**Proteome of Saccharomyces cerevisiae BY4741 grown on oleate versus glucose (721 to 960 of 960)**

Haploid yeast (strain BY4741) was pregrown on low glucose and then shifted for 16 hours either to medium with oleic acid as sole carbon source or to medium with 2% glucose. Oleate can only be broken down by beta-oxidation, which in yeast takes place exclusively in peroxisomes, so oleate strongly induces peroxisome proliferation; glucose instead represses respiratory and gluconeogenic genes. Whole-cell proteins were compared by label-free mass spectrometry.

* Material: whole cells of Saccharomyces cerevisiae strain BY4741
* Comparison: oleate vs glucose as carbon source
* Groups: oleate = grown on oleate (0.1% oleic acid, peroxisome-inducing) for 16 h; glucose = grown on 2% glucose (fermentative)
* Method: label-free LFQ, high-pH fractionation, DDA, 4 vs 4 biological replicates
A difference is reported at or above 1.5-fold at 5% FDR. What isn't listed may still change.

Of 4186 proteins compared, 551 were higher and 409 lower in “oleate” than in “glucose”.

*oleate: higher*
{"gene": "ATP20", "protein_id": "Q12233", "factor": "1.8x", "consistent_replicates": "4/4"}
{"gene": "HRD3", "protein_id": "Q05787", "factor": "1.8x", "consistent_replicates": "4/4"}
{"gene": "CMC4", "protein_id": "Q3E7A9", "factor": "1.8x", "consistent_replicates": "4/4"}
{"gene": "MDG1", "protein_id": "P53885", "factor": "1.8x", "consistent_replicates": "4/4"}
{"gene": "HRD1", "protein_id": "Q08109", "factor": "1.8x", "consistent_replicates": "4/4"}
{"gene": "YGR266W", "protein_id": "P53326", "factor": "1.8x", "consistent_replicates": "4/4"}
{"gene": "STB1", "protein_id": "P42845", "factor": "1.8x", "consistent_replicates": "4/4"}
{"gene": "PEX29", "protein_id": "Q03370", "factor": "1.8x", "consistent_replicates": "4/4"}
{"gene": "INA17", "protein_id": "Q02888", "factor": "1.8x", "consistent_replicates": "4/4"}
{"gene": "AIM36", "protein_id": "Q03798", "factor": "1.8x", "consistent_replicates": "4/4"}
{"gene": "YCH1", "protein_id": "P42937", "factor": "1.8x", "consistent_replicates": "4/4"}
{"gene": "RPC11", "protein_id": "Q04307", "factor": "1.8x", "consistent_replicates": "4/4"}
{"gene": "FMP30", "protein_id": "Q02883", "factor": "1.8x", "consistent_replicates": "4/4"}
{"gene": "TDA10", "protein_id": "P42938", "factor": "1.8x", "consistent_replicates": "4/4"}
{"gene": "GEP7", "protein_id": "P53171", "factor": "1.8x", "consistent_replicates": "4/4"}
{"gene": "ATP1", "protein_id": "P07251", "factor": "1.8x", "consistent_replicates": "4/4"}
{"gene": "RTC5", "protein_id": "Q12108", "factor": "1.8x", "consistent_replicates": "4/4"}
{"gene": "QRI7", "protein_id": "P43122", "factor": "1.8x", "consistent_replicates": "4/4"}
{"gene": "ATG9", "protein_id": "Q12142", "factor": "1.8x", "consistent_replicates": "4/4"}
{"gene": "VHR1", "protein_id": "P40522", "factor": "1.8x", "consistent_replicates": "4/4"}
{"gene": "PAM17", "protein_id": "P36147", "factor": "1.8x", "consistent_replicates": "4/4"}
{"gene": "OCT1", "protein_id": "P35999", "factor": "1.8x", "consistent_replicates": "4/4"}
{"gene": "NAM9", "protein_id": "P27929", "factor": "1.8x", "consistent_replicates": "4/4"}
{"gene": "PEX3", "protein_id": "P28795", "factor": "1.8x", "consistent_replicates": "4/4"}
{"gene": "YPR010C-A", "protein_id": "A5Z2X5", "factor": "1.8x", "consistent_replicates": "4/4"}
{"gene": "RDS2", "protein_id": "P19541", "factor": "1.8x", "consistent_replicates": "4/4"}
{"gene": "YNL195C", "protein_id": "P40168", "factor": "1.8x", "consistent_replicates": "4/4"}
{"gene": "SEC11", "protein_id": "P15367", "factor": "1.8x", "consistent_replicates": "4/4"}
{"gene": "PET10", "protein_id": "P36139", "factor": "1.8x", "consistent_replicates": "4/4"}
{"gene": "SLK19", "protein_id": "Q08581", "factor": "1.8x", "consistent_replicates": "4/4"}
{"gene": "MIC27", "protein_id": "P50945", "factor": "1.8x", "consistent_replicates": "4/4"}
{"gene": "RSM23", "protein_id": "Q01163", "factor": "1.8x", "consistent_replicates": "4/4"}
{"gene": "NNF2", "protein_id": "P53253", "factor": "1.8x", "consistent_replicates": "4/4"}
{"gene": "YKL100C", "protein_id": "P34248", "factor": "1.8x", "consistent_replicates": "4/4"}
{"gene": "TYW1", "protein_id": "Q08960", "factor": "1.8x", "consistent_replicates": "4/4"}
{"gene": "IRC22", "protein_id": "P40006", "factor": "1.8x", "consistent_replicates": "4/4"}
{"gene": "MSH1", "protein_id": "P25846", "factor": "1.8x", "consistent_replicates": "4/4"}
{"gene": "IGO2", "protein_id": "Q9P305", "factor": "1.7x", "consistent_replicates": "4/4"}
{"gene": "YIL055C", "protein_id": "P40523", "factor": "1.7x", "consistent_replicates": "4/4"}
{"gene": "MRPL38", "protein_id": "P35996", "factor": "1.7x", "consistent_replicates": "4/4"}
{"gene": "BNA4", "protein_id": "P38169", "factor": "1.7x", "consistent_replicates": "4/4"}
{"gene": "YLR283W", "protein_id": "Q05867", "factor": "1.7x", "consistent_replicates": "4/4"}
{"gene": "MRX9", "protein_id": "Q07349", "factor": "1.7x", "consistent_replicates": "4/4"}
{"gene": "SHY1", "protein_id": "P53266", "factor": "1.7x", "consistent_replicates": "4/4"}
{"gene": "BDH1", "protein_id": "P39714", "factor": "1.7x", "consistent_replicates": "4/4"}
{"gene": "SCO1", "protein_id": "P23833", "factor": "1.7x", "consistent_replicates": "4/4"}
{"gene": "LEU4", "protein_id": "P06208", "factor": "1.7x", "consistent_replicates": "4/4"}
{"gene": "MRP20", "protein_id": "P32387", "factor": "1.7x", "consistent_replicates": "4/4"}
{"gene": "RFT1", "protein_id": "P38206", "factor": "1.7x", "consistent_replicates": "4/4"}
{"gene": "GLT1", "protein_id": "Q12680", "factor": "1.7x", "consistent_replicates": "4/4"}
{"gene": "GRX5", "protein_id": "Q02784", "factor": "1.7x", "consistent_replicates": "4/4"}
{"gene": "FCY1", "protein_id": "Q12178", "factor": "1.7x", "consistent_replicates": "4/4"}
{"gene": "PEX8", "protein_id": "P53248", "factor": "1.7x", "consistent_replicates": "4/4"}
{"gene": "POR1", "protein_id": "P04840", "factor": "1.7x", "consistent_replicates": "4/4"}
{"gene": "IDH2", "protein_id": "P28241", "factor": "1.7x", "consistent_replicates": "4/4"}
{"gene": "YCG1", "protein_id": "Q06680", "factor": "1.7x", "consistent_replicates": "4/4"}
{"gene": "PAI3", "protein_id": "P01094", "factor": "1.7x", "consistent_replicates": "4/4"}
{"gene": "MNE1", "protein_id": "P24720", "factor": "1.7x", "consistent_replicates": "4/4"}
{"gene": "MRPL8", "protein_id": "P22353", "factor": "1.7x", "consistent_replicates": "4/4"}
{"gene": "TRM12", "protein_id": "Q04235", "factor": "1.7x", "consistent_replicates": "4/4"}
{"gene": "BEM1", "protein_id": "P29366", "factor": "1.7x", "consistent_replicates": "4/4"}
{"gene": "MRS1", "protein_id": "P07266", "factor": "1.7x", "consistent_replicates": "4/4"}
{"gene": "OKP1", "protein_id": "P53298", "factor": "1.7x", "consistent_replicates": "4/4"}
{"gene": "APN2", "protein_id": "P38207", "factor": "1.7x", "consistent_replicates": "3/3"}
{"gene": "APC1", "protein_id": "P53886", "factor": "1.7x", "consistent_replicates": "4/4"}
{"gene": "YBR062C", "protein_id": "P38239", "factor": "1.7x", "consistent_replicates": "3/3"}
{"gene": "BDP1", "protein_id": "P46678", "factor": "1.7x", "consistent_replicates": "4/4"}
{"gene": "LMO1", "protein_id": "Q07799", "factor": "1.7x", "consistent_replicates": "4/4"}
{"gene": "RER1", "protein_id": "P25560", "factor": "1.7x", "consistent_replicates": "4/4"}
{"gene": "MPM1", "protein_id": "P40364", "factor": "1.7x", "consistent_replicates": "4/4"}
{"gene": "ATP19", "protein_id": "P81451", "factor": "1.7x", "consistent_replicates": "4/4"}
{"gene": "NOP16", "protein_id": "P40007", "factor": "1.7x", "consistent_replicates": "4/4"}
{"gene": "SLN1", "protein_id": "P39928", "factor": "1.7x", "consistent_replicates": "4/4"}
{"gene": "SMY2", "protein_id": "P32909", "factor": "1.7x", "consistent_replicates": "4/4"}
{"gene": "RAX1", "protein_id": "Q08760", "factor": "1.7x", "consistent_replicates": "4/4"}
{"gene": "CHO1", "protein_id": "P08456", "factor": "1.7x", "consistent_replicates": "4/4"}
{"gene": "SDH7", "protein_id": "Q04401", "factor": "1.7x", "consistent_replicates": "4/4"}
{"gene": "DNM1", "protein_id": "P54861", "factor": "1.7x", "consistent_replicates": "4/4"}
{"gene": "MRS4", "protein_id": "P23500", "factor": "1.7x", "consistent_replicates": "4/4"}
{"gene": "KGD2", "protein_id": "P19262", "factor": "1.7x", "consistent_replicates": "4/4"}
{"gene": "STF2", "protein_id": "P16965", "factor": "1.7x", "consistent_replicates": "4/4"}
{"gene": "STB2", "protein_id": "P46679", "factor": "1.7x", "consistent_replicates": "4/4"}
{"gene": "MRPL10", "protein_id": "P36520", "factor": "1.7x", "consistent_replicates": "4/4"}
{"gene": "BUD22", "protein_id": "Q04347", "factor": "1.7x", "consistent_replicates": "4/4"}
{"gene": "MIC12", "protein_id": "P38341", "factor": "1.7x", "consistent_replicates": "4/4"}
{"gene": "MEH1", "protein_id": "Q02205", "factor": "1.6x", "consistent_replicates": "4/4"}
{"gene": "YBR241C", "protein_id": "P38142", "factor": "1.6x", "consistent_replicates": "4/4"}
{"gene": "GEP4", "protein_id": "P38812", "factor": "1.6x", "consistent_replicates": "4/4"}
{"gene": "IGD1", "protein_id": "P43598", "factor": "1.6x", "consistent_replicates": "4/4"}
{"gene": "MAM33", "protein_id": "P40513", "factor": "1.6x", "consistent_replicates": "4/4"}
{"gene": "YMR265C", "protein_id": "Q03508", "factor": "1.6x", "consistent_replicates": "4/4"}
{"gene": "COF1", "protein_id": "Q03048", "factor": "1.6x", "consistent_replicates": "4/4"}
{"gene": "EMP46", "protein_id": "Q12396", "factor": "1.6x", "consistent_replicates": "4/4"}
{"gene": "CIR2", "protein_id": "Q08822", "factor": "1.6x", "consistent_replicates": "4/4"}
{"gene": "HCA4", "protein_id": "P20448", "factor": "1.6x", "consistent_replicates": "4/4"}
{"gene": "XBP1", "protein_id": "P40489", "factor": "1.6x", "consistent_replicates": "4/4"}
{"gene": "TMA46", "protein_id": "Q12000", "factor": "1.6x", "consistent_replicates": "4/4"}
{"gene": "EHD3", "protein_id": "P28817", "factor": "1.6x", "consistent_replicates": "4/4"}
{"gene": "INP1", "protein_id": "Q03694", "factor": "1.6x", "consistent_replicates": "4/4"}
{"gene": "UBX2", "protein_id": "Q04228", "factor": "1.6x", "consistent_replicates": "4/4"}
{"gene": "YDR415C", "protein_id": "Q04033", "factor": "1.6x", "consistent_replicates": "4/4"}
{"gene": "DIC1", "protein_id": "Q06143", "factor": "1.6x", "consistent_replicates": "4/4"}
{"gene": "AIM24", "protein_id": "P47127", "factor": "1.6x", "consistent_replicates": "4/4"}
{"gene": "ATP3", "protein_id": "P38077", "factor": "1.6x", "consistent_replicates": "4/4"}
{"gene": "RCK2", "protein_id": "P38623", "factor": "1.6x", "consistent_replicates": "4/4"}
{"gene": "PHO88", "protein_id": "P38264", "factor": "1.6x", "consistent_replicates": "4/4"}
{"gene": "PMT7", "protein_id": "Q06644", "factor": "1.6x", "consistent_replicates": "4/4"}
{"gene": "MRPL4", "protein_id": "P36517", "factor": "1.6x", "consistent_replicates": "4/4"}
{"gene": "YMR160W", "protein_id": "Q03823", "factor": "1.6x", "consistent_replicates": "4/4"}
{"gene": "MRPL24", "protein_id": "P36525", "factor": "1.6x", "consistent_replicates": "4/4"}
{"gene": "MIC60", "protein_id": "P36112", "factor": "1.6x", "consistent_replicates": "4/4"}
{"gene": "MRP7", "protein_id": "P12687", "factor": "1.6x", "consistent_replicates": "4/4"}
{"gene": "RNH70", "protein_id": "P53331", "factor": "1.6x", "consistent_replicates": "4/4"}
{"gene": "ENT5", "protein_id": "Q03769", "factor": "1.6x", "consistent_replicates": "4/4"}
{"gene": "IMO32", "protein_id": "P53219", "factor": "1.6x", "consistent_replicates": "4/4"}
{"gene": "MRP51", "protein_id": "Q02950", "factor": "1.6x", "consistent_replicates": "4/4"}
{"gene": "VPH2", "protein_id": "P32341", "factor": "1.6x", "consistent_replicates": "4/4"}
{"gene": "MRS3", "protein_id": "P10566", "factor": "1.6x", "consistent_replicates": "4/4"}
{"gene": "NCB2", "protein_id": "Q92317", "factor": "1.6x", "consistent_replicates": "4/4"}
{"gene": "YCR090C", "protein_id": "P25654", "factor": "1.6x", "consistent_replicates": "4/4"}
{"gene": "MRPL20", "protein_id": "P22354", "factor": "1.6x", "consistent_replicates": "4/4"}
{"gene": "GRX4", "protein_id": "P32642", "factor": "1.6x", "consistent_replicates": "4/4"}
{"gene": "SLS1", "protein_id": "P42900", "factor": "1.6x", "consistent_replicates": "4/4"}
{"gene": "FPR1", "protein_id": "P20081", "factor": "1.6x", "consistent_replicates": "4/4"}
{"gene": "ATP10", "protein_id": "P18496", "factor": "1.6x", "consistent_replicates": "4/4"}
{"gene": "ACS2", "protein_id": "P52910", "factor": "1.6x", "consistent_replicates": "4/4"}
{"gene": "YNL194C", "protein_id": "P40169", "factor": "1.6x", "consistent_replicates": "4/4"}
{"gene": "YFH7", "protein_id": "P43591", "factor": "1.6x", "consistent_replicates": "4/4"}
{"gene": "MRPL39", "protein_id": "P36533", "factor": "1.6x", "consistent_replicates": "4/4"}
{"gene": "MEF2", "protein_id": "P39677", "factor": "1.6x", "consistent_replicates": "4/4"}
{"gene": "TIM9", "protein_id": "O74700", "factor": "1.6x", "consistent_replicates": "4/4"}
{"gene": "ODC2", "protein_id": "Q99297", "factor": "1.6x", "consistent_replicates": "4/4"}
{"gene": "YLF2", "protein_id": "P38746", "factor": "1.6x", "consistent_replicates": "4/4"}
{"gene": "ADH1", "protein_id": "P00330", "factor": "1.6x", "consistent_replicates": "4/4"}
{"gene": "DUN1", "protein_id": "P39009", "factor": "1.6x", "consistent_replicates": "4/4"}
{"gene": "IRE1", "protein_id": "P32361", "factor": "1.6x", "consistent_replicates": "4/4"}
{"gene": "MTG2", "protein_id": "P38860", "factor": "1.6x", "consistent_replicates": "4/4"}
{"gene": "ADE1", "protein_id": "P27616", "factor": "1.6x", "consistent_replicates": "4/4"}
{"gene": "UGO1", "protein_id": "Q03327", "factor": "1.6x", "consistent_replicates": "4/4"}
{"gene": "RBG1", "protein_id": "P39729", "factor": "1.6x", "consistent_replicates": "4/4"}
{"gene": "ZEO1", "protein_id": "Q08245", "factor": "1.6x", "consistent_replicates": "4/4"}
{"gene": "FKH1", "protein_id": "P40466", "factor": "1.6x", "consistent_replicates": "4/4"}
{"gene": "CBP3", "protein_id": "P21560", "factor": "1.6x", "consistent_replicates": "4/4"}
{"gene": "CPA2", "protein_id": "P03965", "factor": "1.6x", "consistent_replicates": "4/4"}
{"gene": "YNK1", "protein_id": "P36010", "factor": "1.6x", "consistent_replicates": "4/4"}
{"gene": "ALG5", "protein_id": "P40350", "factor": "1.6x", "consistent_replicates": "4/4"}
{"gene": "CWH43", "protein_id": "P25618", "factor": "1.6x", "consistent_replicates": "4/4"}
{"gene": "APL3", "protein_id": "P38065", "factor": "1.6x", "consistent_replicates": "4/4"}
{"gene": "TMA17", "protein_id": "Q12513", "factor": "1.5x", "consistent_replicates": "4/4"}
{"gene": "CHZ1", "protein_id": "P40019", "factor": "1.5x", "consistent_replicates": "4/4"}
{"gene": "NDE1", "protein_id": "P40215", "factor": "1.5x", "consistent_replicates": "4/4"}
{"gene": "MRPS16", "protein_id": "Q02608", "factor": "1.5x", "consistent_replicates": "4/4"}
{"gene": "ECM1", "protein_id": "P39715", "factor": "1.5x", "consistent_replicates": "4/4"}
{"gene": "IFM1", "protein_id": "P25038", "factor": "1.5x", "consistent_replicates": "4/4"}
{"gene": "FTH1", "protein_id": "P38310", "factor": "1.5x", "consistent_replicates": "4/4"}
{"gene": "YMR209C", "protein_id": "Q03648", "factor": "1.5x", "consistent_replicates": "4/4"}
{"gene": "BOL1", "protein_id": "Q3E793", "factor": "1.5x", "consistent_replicates": "4/4"}
{"gene": "YDR381C-A", "protein_id": "Q3E6R5", "factor": "1.5x", "consistent_replicates": "4/4"}
{"gene": "ACF2", "protein_id": "Q12168", "factor": "1.5x", "consistent_replicates": "4/4"}
{"gene": "PPA2", "protein_id": "P28239", "factor": "1.5x", "consistent_replicates": "4/4"}
{"gene": "YNL015W", "protein_id": "YNL015W", "factor": "1.5x", "consistent_replicates": "4/4"}
{"gene": "MDH1", "protein_id": "P17505", "factor": "1.5x", "consistent_replicates": "4/4"}
{"gene": "RGD3", "protein_id": "P38870", "factor": "1.5x", "consistent_replicates": "4/4"}
{"gene": "PHO8", "protein_id": "P11491", "factor": "1.5x", "consistent_replicates": "4/4"}
{"gene": "CRM2", "protein_id": "Q12275", "factor": "1.5x", "consistent_replicates": "4/4"}
{"gene": "COX20", "protein_id": "Q04935", "factor": "1.5x", "consistent_replicates": "4/4"}
{"gene": "HEM2", "protein_id": "P05373", "factor": "1.5x", "consistent_replicates": "4/4"}
{"gene": "CAR1", "protein_id": "P00812", "factor": "1.5x", "consistent_replicates": "4/4"}
{"gene": "MRPL33", "protein_id": "P20084", "factor": "1.5x", "consistent_replicates": "4/4"}
{"gene": "CMC2", "protein_id": "Q3E7A4", "factor": "1.5x", "consistent_replicates": "4/4"}
{"gene": "UBP5", "protein_id": "P39944", "factor": "1.5x", "consistent_replicates": "4/4"}
{"gene": "MHR1", "protein_id": "Q06630", "factor": "1.5x", "consistent_replicates": "4/4"}
{"gene": "HPT1", "protein_id": "Q04178", "factor": "1.5x", "consistent_replicates": "4/4"}
{"gene": "ARO3", "protein_id": "P14843", "factor": "1.5x", "consistent_replicates": "4/4"}
{"gene": "DIA4", "protein_id": "P38705", "factor": "1.5x", "consistent_replicates": "4/4"}
{"gene": "MRP4", "protein_id": "P32902", "factor": "1.5x", "consistent_replicates": "4/4"}
{"gene": "NCA2", "protein_id": "Q12374", "factor": "1.5x", "consistent_replicates": "4/4"}
{"gene": "ADE12", "protein_id": "P80210", "factor": "1.5x", "consistent_replicates": "4/4"}
{"gene": "MNN5", "protein_id": "P46982", "factor": "1.5x", "consistent_replicates": "4/4"}
{"gene": "PEX22", "protein_id": "P39718", "factor": "1.5x", "consistent_replicates": "4/4"}
{"gene": "MRPS9", "protein_id": "P38120", "factor": "1.5x", "consistent_replicates": "4/4"}
{"gene": "ARO4", "protein_id": "P32449", "factor": "1.5x", "consistent_replicates": "4/4"}
{"gene": "MOD5", "protein_id": "P07884", "factor": "1.5x", "consistent_replicates": "4/4"}
{"gene": "CBP6", "protein_id": "P07253", "factor": "1.5x", "consistent_replicates": "4/4"}
{"gene": "MDL2", "protein_id": "P33311", "factor": "1.5x", "consistent_replicates": "4/4"}
{"gene": "TED1", "protein_id": "P40533", "factor": "1.5x", "consistent_replicates": "4/4"}
{"gene": "YHR045W", "protein_id": "P38775", "factor": "1.5x", "consistent_replicates": "4/4"}
{"gene": "SIZ1", "protein_id": "Q04195", "factor": "1.5x", "consistent_replicates": "4/4"}
{"gene": "PYC2", "protein_id": "P32327", "factor": "1.5x", "consistent_replicates": "4/4"}

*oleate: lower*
{"gene_name": "DLD3", "accession": "P39976", "factor": "1.6x", "consistent_replicates": "4/4"}
{"gene_name": "HCR1", "accession": "Q05775", "factor": "1.6x", "consistent_replicates": "4/4"}
{"gene_name": "PRP19", "accession": "P32523", "factor": "1.6x", "consistent_replicates": "4/4"}
{"gene_name": "PRE6", "accession": "P40303", "factor": "1.6x", "consistent_replicates": "4/4"}
{"gene_name": "TRS23", "accession": "Q03784", "factor": "1.6x", "consistent_replicates": "4/4"}
{"gene_name": "MCD4", "accession": "P36051", "factor": "1.6x", "consistent_replicates": "4/4"}
{"gene_name": "CLC1", "accession": "P17891", "factor": "1.6x", "consistent_replicates": "4/4"}
{"gene_name": "YGR201C", "accession": "P42936", "factor": "1.6x", "consistent_replicates": "4/4"}
{"gene_name": "CSE1", "accession": "P33307", "factor": "1.6x", "consistent_replicates": "4/4"}
{"gene_name": "DFR1", "accession": "P07807", "factor": "1.6x", "consistent_replicates": "4/4"}
{"gene_name": "FYV8", "accession": "P46949", "factor": "1.5x", "consistent_replicates": "4/4"}
{"gene_name": "NCL1", "accession": "P38205", "factor": "1.5x", "consistent_replicates": "4/4"}
{"gene_name": "PGI1", "accession": "P12709", "factor": "1.5x", "consistent_replicates": "4/4"}
{"gene_name": "YMR315W", "accession": "Q04869", "factor": "1.5x", "consistent_replicates": "4/4"}
{"gene_name": "PMU1", "accession": "P36069", "factor": "1.5x", "consistent_replicates": "4/4"}
{"gene_name": "DDP1", "accession": "Q99321", "factor": "1.5x", "consistent_replicates": "4/4"}
{"gene_name": "SEC53", "accession": "P07283", "factor": "1.5x", "consistent_replicates": "4/4"}
{"gene_name": "YBR056W", "accession": "P38081", "factor": "1.5x", "consistent_replicates": "4/4"}
{"gene_name": "FAS1", "accession": "P07149", "factor": "1.5x", "consistent_replicates": "4/4"}
{"gene_name": "YER156C", "accession": "P40093", "factor": "1.5x", "consistent_replicates": "4/4"}
{"gene_name": "ERG8", "accession": "P24521", "factor": "1.5x", "consistent_replicates": "4/4"}
{"gene_name": "YSA1", "accession": "Q01976", "factor": "1.5x", "consistent_replicates": "4/4"}
{"gene_name": "FPR4", "accession": "Q06205", "factor": "1.5x", "consistent_replicates": "4/4"}
{"gene_name": "CCT2", "accession": "P39076", "factor": "1.5x", "consistent_replicates": "4/4"}
{"gene_name": "PRP46", "accession": "Q12417", "factor": "1.5x", "consistent_replicates": "4/4"}
{"gene_name": "YPR043W", "accession": "YPR043W", "factor": "1.5x", "consistent_replicates": "4/4"}
{"gene_name": "DIA1", "accession": "P54005", "factor": "1.5x", "consistent_replicates": "4/4"}
{"gene_name": "AIP1", "accession": "P46680", "factor": "1.5x", "consistent_replicates": "4/4"}
{"gene_name": "YMR262W", "accession": "P38430", "factor": "1.5x", "consistent_replicates": "4/4"}
{"gene_name": "ATG42", "accession": "P38109", "factor": "1.5x", "consistent_replicates": "4/4"}
{"gene_name": "RCR1", "accession": "P38212", "factor": "1.5x", "consistent_replicates": "4/4"}
{"gene_name": "RNY1", "accession": "Q02933", "factor": "1.5x", "consistent_replicates": "4/4"}
{"gene_name": "LEO1", "accession": "P38439", "factor": "1.5x", "consistent_replicates": "4/4"}
{"gene_name": "HIS1", "accession": "P00498", "factor": "1.5x", "consistent_replicates": "4/4"}
{"gene_name": "CSC1", "accession": "Q06538", "factor": "1.5x", "consistent_replicates": "4/4"}
{"gene_name": "SER3", "accession": "P40054", "factor": "1.5x", "consistent_replicates": "4/4"}
{"gene_name": "ARC40", "accession": "P38328", "factor": "1.5x", "consistent_replicates": "4/4"}
{"gene_name": "ENT2", "accession": "Q05785", "factor": "1.5x", "consistent_replicates": "4/4"}
{"gene_name": "KTR6", "accession": "P54070", "factor": "1.5x", "consistent_replicates": "4/4"}
{"gene_name": "REG1", "accession": "Q00816", "factor": "1.5x", "consistent_replicates": "4/4"}
{"gene_name": "PRE8", "accession": "P23639", "factor": "1.5x", "consistent_replicates": "4/4"}
{"gene_name": "PLB3", "accession": "Q08108", "factor": "1.5x", "consistent_replicates": "4/4"}
{"gene_name": "ZRT3", "accession": "P34240", "factor": "1.5x", "consistent_replicates": "4/4"}
{"gene_name": "ENO2", "accession": "P00925", "factor": "1.5x", "consistent_replicates": "4/4"}
{"gene_name": "SET5", "accession": "P38890", "factor": "1.5x", "consistent_replicates": "4/4"}
{"gene_name": "TDA11", "accession": "P38854", "factor": "1.5x", "consistent_replicates": "4/4"}
{"gene_name": "CTS1", "accession": "P29029", "factor": "1.5x", "consistent_replicates": "4/4"}
{"gene_name": "VCX1", "accession": "Q99385", "factor": "1.5x", "consistent_replicates": "4/4"}
{"gene_name": "ATG4", "accession": "P53867", "factor": "1.5x", "consistent_replicates": "4/4"}
{"gene_name": "YOR1", "accession": "P53049", "factor": "1.5x", "consistent_replicates": "4/4"}
{"gene_name": "ARC15", "accession": "P40518", "factor": "1.5x", "consistent_replicates": "4/4"}